Neutral lipids and sphingolipids in parental human MiaPaCa2 pancreatic cancer cells (positive-ion lipidomics)

MiaPaCa2 is an established human pancreatic ductal adenocarcinoma cell line, grown here in high-glucose DMEM with fetal calf serum. These untreated parental cells served as controls for a line made tolerant to gemcitabine plus paclitaxel. Lipids were extracted with methyl tert-butyl ether and analysed by reversed-phase LC-MS in positive-ion mode. This mode mainly captures triacylglycerols, diacylglycerols, cholesteryl esters, sphingomyelins and ceramides.

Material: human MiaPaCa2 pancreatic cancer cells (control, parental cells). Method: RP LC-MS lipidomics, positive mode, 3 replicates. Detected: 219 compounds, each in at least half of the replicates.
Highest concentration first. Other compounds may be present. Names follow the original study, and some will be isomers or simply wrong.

metabolite	found in
SM 34:1;O2	3/3
CE 18:2	3/3
TG 16:0_18:1_18:1	3/3
TG 18:1_18:1_18:1	3/3
TG 16:0_18:1_18:2	3/3
DG 18:1_18:1	3/3
TG 18:1_18:1_18:2	3/3
TG 16:0_18:1_20:1	3/3
SM 42:2;2O	3/3
TG 16:0_16:1_18:1	3/3
CE 18:1	3/3
DG 18:1_18:2	3/3
DG 16:0_18:1	3/3
TG 16:0_16:0_18:1	3/3
TG 18:1_18:1_20:1	3/3
DG 16:1_18:1	3/3
CE 20:2	3/3
TG 16:0_18:0_18:1	3/3
TG 18:1_20:1_18:2	3/3
Cer 18:1;O2/24:1	3/3
TG 16:1_18:1_18:2	3/3
TG 14:0_16:0_18:1	3/3
TG 14:0_18:1_18:2	3/3
CE 20:4	3/3
TG 18:0_18:1_20:1	3/3
TG 14:0_16:1_18:1	3/3
SM 36:1;O2	3/3
TG 18:1_18:2_20:2	3/3
DG 18:0_18:1	3/3
TG 18:1_18:1_24:1	3/3
SM 42:3;2O	3/3
TG 18:1_20:1_20:1	3/3
TG 18:1_18:2_18:2	3/3
Cer 18:1;O2/24:0	3/3
DG 16:0_18:2	3/3
SM 32:1;O2	3/3
SM 42:1;2O	3/3
DG 18:1_20:2	3/3
TG 16:0_18:0_20:1	3/3
DG 16:0_16:1	3/3
TG 18:1_18:1_26:1	3/3
TG 18:1_20:1_20:2	3/3
TG 18:1_24:1_18:2	3/3
TG 16:0_18:1_26:1	3/3
TG 18:1_26:1_18:2	3/3
SM 34:2;O2	3/3
TG 16:0_18:1_19:1	3/3
TG 14:0_16:0_16:1	3/3
CE 20:3	3/3
TG 16:0_17:1_18:1	3/3
DG 18:1_20:1	3/3
TG 16:0_18:1_24:1	2/3
TG 17:0_18:1_18:2	3/3
SM 34:0;O2	3/3
Cer 18:1;O2/18:0	3/3
TG 14:0_16:0_18:0	3/3
CE 20:1	3/3
DG 18:2_18:2	3/3
TG 16:0_16:0_18:0	3/3
TG 18:1_18:1_19:1	3/3
TG 18:1_18:1_20:4	3/3
CE 22:2	3/3
TG 14:0_16:0_16:0	3/3
CE 24:1	3/3
Cer 18:1;O2/24:2	3/3
TG 18:1_18:2_22:2	3/3
Cer 18:0;O2/16:0	3/3
Cer 18:1;O2/22:0	3/3
Cer 18:1;O2/23:0	3/3
TG 19:0_18:1_20:1	3/3
DG 18:1_24:1	3/3
TG 16:0_17:0_18:1	3/3
SM 40:2;2O	3/3
DG 18:2_20:2	3/3
DG 18:1_26:1	3/3
TG 18:0_18:1_26:1	3/3
DG 16:0_16:0	3/3
TG 16:0_16:2_18:2	3/3
SM 36:2;O2	3/3
TG 16:0_18:0_18:0	3/3
TG 14:0_18:2_18:2	3/3
TG 14:0_16:1_18:2	3/3
DG 18:1_26:2	3/3
SM 33:1;O2	3/3
TG 18:1_18:2_26:2	3/3
TG 16:1_18:2_18:2	3/3
TG 14:0_18:1_20:4	3/3
TG 12:0_16:0_18:2	3/3
TG 16:0_18:1_25:1	3/3
TG 18:0_20:0_18:1	3/3
TG 15:0_16:0_18:1	3/3
LPC 18:1	3/3
TG 18:0_18:1_19:1	3/3
TG 18:1_18:1_22:4	3/3
TG 16:0_24:0_18:1	3/3
TG 18:1_19:1_18:2	3/3
DG 16:0_18:0	3/3
TG 16:1_17:1_18:1	3/3
TG 18:1_18:2_24:2	3/3
TG 18:1_20:1_26:2	3/3
TG 17:1_18:1_18:2	3/3
TG 14:0_17:1_18:1	3/3
TG 18:1_20:1_26:1	3/3
DG 18:1_22:1	3/3
Cer 18:1;O2/26:1	3/3
TG 16:0_16:1_17:1	3/3
TG 17:0_18:0_18:1	3/3
TG 18:2_18:2_18:2	3/3
LPC 16:0	3/3
TG 16:0_26:0_18:1	3/3
DG 24:1_18:2	3/3
SM 38:1;O2	3/3
Cer 16:1;O2/24:1	3/3
DG 16:0_26:1	3/3
TG 18:1_18:2_20:4	3/3
TG 14:0_14:0_16:0	3/3
SM 41:1;2O	3/3
SM 44:2;2O	3/3
SM 41:2;2O	3/3
CE 22:6	3/3
DG 18:0_20:4	3/3
DG 16:0_22:1	3/3
LPC 18:2	3/3
DG 16:0_24:1	3/3
Cer 18:0;O2/18:0	3/3
Cer 18:1;O2/14:0	3/3
LPC 18:0	3/3
LPE 18:0	3/3
TG 18:1_20:2_26:2	3/3
Cer 18:1;O2/20:0	3/3
TG 18:1_19:1_20:1	2/3
TG 18:1_20:1_22:4	3/3
TG 12:0_14:0_18:1	3/3
TG 14:0_16:0_17:1	3/3
TG 18:1_19:1_20:2	3/3
Cer 18:1;O2/26:0	3/3
TG 18:1_18:2_22:4	3/3
TG 18:1_18:1_25:1	3/3
TG 16:0_18:2_20:4	3/3
DG 18:1_19:1	3/3
TG 18:1_19:1_22:1	3/3
TG 15:0_16:0_18:0	3/3
Cer 16:1;O2/23:0	3/3
TG 18:2_18:2_26:2	3/3
Cer 17:1;O2/24:1	3/3
Cer 18:2;O2/18:0	3/3
TG 16:0_18:0_20:0	3/3
SM 44:3;O2	3/3
TG 18:1_18:2_19:2	3/3
Cer 18:1;O2/25:0	3/3
TG 26:0_18:1_20:1	3/3
Cer 18:1;O2/26:2	3/3
TG 18:1_18:2_24:4	3/3
TG 17:0_18:1_26:1	3/3
TG 16:0_17:0_18:0	3/3
TG 18:1_18:1_22:6	3/3
TG 12:0_18:2_18:2	3/3
TG 14:0_16:0_17:0	3/3
TG 18:0_26:0_18:1	3/3
TG 18:1_22:1_26:1	3/3
TG 16:1_16:1_17:1	3/3
TG 16:1_17:1_18:2	3/3
Cer 18:2;O2/26:1	3/3
TG 18:1_25:1_18:2	3/3
TG 18:1_24:1_24:2	3/3
TG 14:0_18:2_18:3	3/3
TG 18:0_19:0_18:1	3/3
Cer 18:0;O2/22:0	3/3
TG 18:1_23:1_18:2	3/3
TG 14:0_16:1_17:1	3/3
TG 18:1_24:1_22:4	3/3
TG 12:0_16:1_18:2	3/3
TG 19:1_18:2_20:2	3/3
Cer 18:2;O2/23:0	3/3
TG 18:2_18:2_18:3	3/3
TG 18:1_24:1_26:1	3/3
TG 18:1_19:1_26:1	3/3
TG 12:0_14:0_18:2	3/3
Cer 18:0;O2/24:0	3/3
TG 16:0_18:0_22:0	3/3
Cer 18:1;O2/25:1	3/3
TG 16:0_18:0_24:0	3/3
TG 16:0_18:2_22:6	3/3
TG 16:0_18:0_19:0	3/3
TG 18:1_26:1_22:3	3/3
SM 30:1;O2	3/3
TG 18:1_18:1_22:5	3/3
TG 18:1_27:1_18:2	3/3
TG 18:2_20:2_22:4	3/3
TG 18:1_24:1_26:2	3/3
TG 18:1_18:1_26:5	3/3
TG 16:0_25:0_18:1	3/3
TG 17:1_18:2_18:2	3/3
TG 16:0_24:1_26:1	3/3
TG 12:0_14:0_16:0	2/3
TG 18:1_19:1_22:3	3/3
TG 18:1_18:1_28:5	3/3
TG 16:0_18:1_22:6	2/3
TG 18:2_18:2_22:5	3/3
TG 18:1_18:2_22:6	3/3
TG 16:0_18:0_26:0	3/3
TG 18:1_26:1_26:1	3/3
TG 18:1_26:1_26:2	3/3
TG 14:0_15:0_16:1	3/3
TG 16:1_18:2_18:3	3/3
TG 18:2_18:2_20:4	3/3
TG 18:1_26:1_22:4	3/3
TG 24:0_18:1_26:1	3/3
TG 14:0_15:0_16:0	3/3
TG 18:0_28:0_18:1	3/3
TG 18:0_22:4_22:4	3/3
TG 12:0_14:0_16:1	2/3
TG 16:0_22:4_22:5	3/3
TG 8:0_12:0_18:1	2/3
TG 16:1_18:1_18:1	3/3
TG 16:0_24:0_26:1	3/3
TG 18:1_19:1_22:4	3/3
TG 18:1_24:3_22:4	3/3
TG 20:3_20:3_20:4	3/3

Sphingomyelin 34:1 ranks highest, followed by cholesteryl linoleate and oleate-rich triacylglycerols such as TG 16:0_18:1_18:1 and TG 18:1_18:1_18:1. Fatty-acyl assignments within triacylglycerols are software annotations from fragment spectra and should be treated as tentative, especially those with very long or odd-numbered chains.